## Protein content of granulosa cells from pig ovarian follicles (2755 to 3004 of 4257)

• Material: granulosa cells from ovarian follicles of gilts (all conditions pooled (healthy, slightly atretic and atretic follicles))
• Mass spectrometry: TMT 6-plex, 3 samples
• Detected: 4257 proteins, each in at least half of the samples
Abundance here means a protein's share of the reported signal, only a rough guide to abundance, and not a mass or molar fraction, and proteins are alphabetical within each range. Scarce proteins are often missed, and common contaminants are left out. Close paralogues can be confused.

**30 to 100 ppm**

| gene name | protein name |
| --- | --- |
| ACAD8 | Uncharacterized protein |
| ACP6 | Uncharacterized protein |
| ACTR1B | Uncharacterized protein |
| ADGRL2 | Uncharacterized protein |
| ADH5 | S-(hydroxymethyl)glutathione dehydrogenase |
| ADPGK | Uncharacterized protein |
| AGPS | Uncharacterized protein |
| AKAP12 | Uncharacterized protein |
| ANKIB1 | Uncharacterized protein |
| ANTXR1 | Uncharacterized protein |
| AP1B1 | AP complex subunit beta |
| AP3M1 | Uncharacterized protein |
| APOC2 | Apolipoprotein C-II |
| ARL2 | Uncharacterized protein |
| ARPC1B | Uncharacterized protein |
| ARPC5L | Actin-related protein 2/3 complex subunit 5 |
| ARVCF | Uncharacterized protein |
| B2M | Beta-2-microglobulin |
| B4GALT1 | Uncharacterized protein |
| BET1 | Uncharacterized protein |
| BET1L | Uncharacterized protein |
| CACNA2D1 | Uncharacterized protein |
| CARHSP1 | Uncharacterized protein |
| CARM1 | Uncharacterized protein |
| CCDC124 | Uncharacterized protein |
| CCDC51 | Uncharacterized protein |
| CCDC93 | Uncharacterized protein |
| CD276 | CD276 antigen |
| CDC42EP4 | Uncharacterized protein |
| CEBPZ | Uncharacterized protein |
| CFAP20 | Uncharacterized protein |
| CHAF1B | Uncharacterized protein |
| CHMP1A | Uncharacterized protein |
| CHST14 | Uncharacterized protein |
| CLIP2 | Uncharacterized protein |
| CLPP | ATP-dependent Clp protease proteolytic subunit |
| CNNM3 | Uncharacterized protein |
| CNTROB | Uncharacterized protein |
| COX7A2 | Uncharacterized protein |
| CTDP1 | Uncharacterized protein |
| CUL5 | Uncharacterized protein |
| CWF19L1 | Uncharacterized protein |
| DCAKD | Uncharacterized protein |
| DCLK2 | Uncharacterized protein |
| DDRGK1 | Uncharacterized protein |
| DDX24 | Uncharacterized protein |
| DHRS1 | Uncharacterized protein |
| DHX35 | Uncharacterized protein |
| DHX36 | Uncharacterized protein |
| DIMT1 | rRNA adenine N(6)-methyltransferase |
| DNAJC25 | DnaJ homolog subfamily C member 25 |
| DOCK7 | Dedicator of cytokinesis 7 |
| EBNA1BP2 | Uncharacterized protein |
| EPHB4 | Uncharacterized protein |
| EPS8 | Uncharacterized protein |
| ERCC3 | Uncharacterized protein |
| F1RRC8 | Uncharacterized protein |
| F1RYR2 | Uncharacterized protein |
| F1SAQ1 | Uncharacterized protein |
| F1SCW2 | Uncharacterized protein |
| F1SDG9 | Uncharacterized protein |
| F1SE65 | Uncharacterized protein |
| F1SEG4 | Uncharacterized protein |
| F1SGJ6 | Uncharacterized protein |
| F1SH60 | Uncharacterized protein |
| F1SSX1 | Uncharacterized protein |
| F9 | Coagulation factor IX |
| FAM50A | Uncharacterized protein |
| FCHO2 | Uncharacterized protein |
| FES | Tyrosine-protein kinase |
| FN3KRP | Uncharacterized protein |
| FNBP1L | Uncharacterized protein |
| FOS | Protein c-Fos |
| GLE1 | Uncharacterized protein |
| GPKOW | Uncharacterized protein |
| GPX1 | Glutathione peroxidase 1 |
| GPX4 | Phospholipid hydroperoxide glutathione peroxidase |
| GSTZ1 | Uncharacterized protein |
| HCLS1 | Uncharacterized protein |
| HDAC1 | Histone deacetylase |
| HEXIM1 | Uncharacterized protein |
| HMBOX1 | Uncharacterized protein |
| I3L910 | Uncharacterized protein |
| I3LAE7 | Uncharacterized protein |
| I3LFH1 | Uncharacterized protein |
| I3LLF7 | Uncharacterized protein |
| I3LLT8 | Uncharacterized protein |
| I3LQF3 | Uncharacterized protein |
| I3LQW2 | Junctional adhesion molecule B |
| I3LRA9 | Uncharacterized protein |
| I3LSA3 | Uncharacterized protein |
| I3LUC2 | Uncharacterized protein |
| IGFBP4 | Insulin-like growth factor-binding protein 4 |
| IGFBP7 | Uncharacterized protein |
| ISG20L2 | Uncharacterized protein |
| ISOC2 | Uncharacterized protein |
| K7GNT3 | E3 ubiquitin-protein ligase UBR5 |
| K7GT60 | Cyclin-dependent kinase 4 |
| KAT6A | Histone acetyltransferase |
| KDM3A | Uncharacterized protein |
| KIF1BP | Uncharacterized protein |
| KNG1 | Uncharacterized protein |
| KPNA1 | Importin subunit alpha |
| KPNA2 | Uncharacterized protein |
| LACTB2 | Uncharacterized protein |
| LDLRAP1 | Uncharacterized protein |
| LMF2 | Lipase maturation factor |
| LOC100153122 | Uncharacterized protein |
| LOC100156240 | Uncharacterized protein |
| LOC100156993 | Solute carrier family 12 member 6 |
| LOC100158003 | Tubulin alpha chain |
| LOC100516103 | Uncharacterized protein |
| LOC100521485 | Uncharacterized protein |
| LOC100522401 | FAM21/CAPZIP domain-containing protein |
| LOC100523107 | MAGE domain-containing protein |
| LOC100524027 | Uncharacterized protein |
| LOC100525680 | Serum amyloid A protein |
| LOC100621629 | Sp3 transcription factor |
| LOC100624077 | Uncharacterized protein |
| LOC100624304 | E3 SUMO-protein ligase RanBP2 |
| LOC100624966 | Rho guanine nucleotide exchange factor 10 |
| LOC100738429 | Uncharacterized protein |
| LOC100738469 | MAX gene-associated protein |
| LOC100739296 | Uncharacterized protein |
| LOC100739743 | Mediator of RNA polymerase II transcription subunit 23 |
| LOC102158584 | Cytochrome P450 family 27 subfamily A member 1 |
| LOC102165030 | Uncharacterized protein |
| LOC102165804 | Uncharacterized protein |
| LRRFIP2 | Uncharacterized protein |
| LSM6 | Uncharacterized protein |
| MAP2K4 | Uncharacterized protein |
| MAPKAPK3 | Mitogen-activated protein kinase-activated protein kinase 3 |
| MCU | Uncharacterized protein |
| MED17 | Uncharacterized protein |
| MED8 | Uncharacterized protein |
| MFN2 | Uncharacterized protein |
| MICAL3 | Uncharacterized protein |
| MKRN1 | Uncharacterized protein |
| MND1 | Meiotic nuclear division protein 1 homolog |
| MRPS27 | Uncharacterized protein |
| MRPS7 | Uncharacterized protein |
| MRTO4 | Uncharacterized protein |
| MTARC2 | Mitochondrial amidoxime reducing component 2 |
| MYO7A | Unconventional myosin-VIIa |
| NABP1 | Uncharacterized protein |
| NCBP2 | Uncharacterized protein |
| NDUFB8 | NADH dehydrogenase [ubiquinone] 1 beta subcomplex subunit 8, mitochondrial |
| NID2 | Uncharacterized protein |
| NOB1 | Uncharacterized protein |
| NOL9 | Uncharacterized protein |
| NPR2 | Guanylate cyclase |
| NSRP1 | Uncharacterized protein |
| NSUN4 | Uncharacterized protein |
| NTAN1 | Protein N-terminal asparagine amidohydrolase |
| NUDCD3 | Uncharacterized protein |
| OSTM1 | Osteopetrosis associated transmembrane protein 1 |
| OXNAD1 | Uncharacterized protein |
| PAPOLA | Uncharacterized protein |
| PARG | Uncharacterized protein |
| PCF11 | Uncharacterized protein |
| PDP1 | Uncharacterized protein |
| PDZD2 | Uncharacterized protein |
| PEPD | Xaa-Pro dipeptidase |
| PGS1 | Uncharacterized protein |
| PHF11 | Uncharacterized protein |
| PHF8 | Uncharacterized protein |
| PLA2G6 | Uncharacterized protein |
| PLAT | Tissue-type plasminogen activator |
| PLCD1 | Phosphoinositide phospholipase C |
| POLDIP2 | Uncharacterized protein |
| PON1 | Paraoxonase |
| PPAT | Amidophosphoribosyltransferase |
| PPP3CB | Serine/threonine-protein phosphatase |
| PSMB7 | Proteasome subunit beta type-7 |
| PSMD9 | Uncharacterized protein |
| PTGES2 | Uncharacterized protein |
| PTK7 | Uncharacterized protein |
| PTN | Pleiotrophin |
| PTPN11 | Uncharacterized protein |
| PTRHD1 | Uncharacterized protein |
| QTRTD1 | Queuine tRNA-ribosyltransferase accessory subunit 2 |
| RAC3 | Uncharacterized protein |
| RALBP1 | Uncharacterized protein |
| RBM19 | Uncharacterized protein |
| RNASE4 | Ribonuclease 4 |
| ROCK1 | Rho-associated protein kinase |
| RRAGA | Uncharacterized protein |
| RREB1 | Uncharacterized protein |
| RTCA | Uncharacterized protein |
| RTF2 | Replication termination factor 2 |
| RTN4 | Reticulon |
| SAAL1 | Uncharacterized protein |
| SAP130 | Uncharacterized protein |
| SAP30BP | Uncharacterized protein |
| SAR1B | Small COPII coat GTPase SAR1B |
| SCAF1 | Uncharacterized protein |
| SCCPDH | Uncharacterized protein |
| SEC61B | Uncharacterized protein |
| SF3B4 | Uncharacterized protein |
| SH3D19 | Uncharacterized protein |
| SIRT2 | Uncharacterized protein |
| SLC4A7 | Anion exchange protein |
| SLC9A3R1 | Na(+)/H(+) exchange regulatory cofactor NHE-RF |
| SMARCAD1 | Uncharacterized protein |
| SNUPN | Snurportin-1 |
| SPAG7 | Sperm-associated antigen 7 |
| SPOUT1 | Uncharacterized protein |
| STAU1 | Uncharacterized protein |
| STOM | Uncharacterized protein |
| STX5 | Uncharacterized protein |
| STXBP1 | Uncharacterized protein |
| SYVN1 | Uncharacterized protein |
| TAF7 | Uncharacterized protein |
| TAMM41 | Phosphatidate cytidylyltransferase, mitochondrial |
| TATDN1 | Uncharacterized protein |
| TBC1D10B | Uncharacterized protein |
| TBC1D13 | Uncharacterized protein |
| TBC1D9B | Uncharacterized protein |
| TBCA | Uncharacterized protein |
| TCAF1 | Uncharacterized protein |
| TEX264 | Uncharacterized protein |
| TFE3 | Uncharacterized protein |
| TFIP11 | Tuftelin-interacting protein 11 |
| THNSL2 | Threonine synthase-like 2 |
| TIMM22 | Uncharacterized protein |
| TJP2 | Uncharacterized protein |
| TM9SF3 | Transmembrane 9 superfamily member |
| TMED4 | Uncharacterized protein |
| TNFAIP8L3 | Uncharacterized protein |
| TOE1 | Uncharacterized protein |
| TPD52 | Uncharacterized protein |
| TPRG1L | Uncharacterized protein |
| TSN | Uncharacterized protein |
| TTC17 | Uncharacterized protein |
| TUBB4A | Tubulin beta chain |
| UBE2K |  |
| UBQLN1 | Uncharacterized protein |
| VARS2 | Valine--tRNA ligase, mitochondrial |
| VEZT | Uncharacterized protein |
| VPS11 | Uncharacterized protein |
| VPS26B | Uncharacterized protein |
| VPS72 | Uncharacterized protein |
| WARS | Tryptophan--tRNA ligase, cytoplasmic |
| WDR3 | Uncharacterized protein |
| WDR33 | Uncharacterized protein |
| WEE1 | Wee1-like protein kinase |
| WHSC1L1 | Histone-lysine N-methyltransferase NSD3 isoform short |
| ZMAT2 | Uncharacterized protein |
| ZNF22 | Uncharacterized protein |
| ZNF638 | Zinc finger protein 638 |